PPIL1 – Peptidyl-prolyl cis-trans isomerase, Macaca fascicularis [A0A2K5WSL3]

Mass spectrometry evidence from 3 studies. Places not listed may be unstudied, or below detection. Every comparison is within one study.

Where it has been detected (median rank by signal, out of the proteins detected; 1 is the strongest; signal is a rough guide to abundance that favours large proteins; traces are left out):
- spinal cord; #1600 of 5200 (1 study)
- cerebral cortex; #1900 of 5300 (1 study)
- liver; #2700 of 4300 (1 study)

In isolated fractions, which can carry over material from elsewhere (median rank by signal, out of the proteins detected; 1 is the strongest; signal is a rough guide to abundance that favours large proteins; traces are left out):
- cerebral cortex, synaptosomes; #1500 of 7900 (1 study)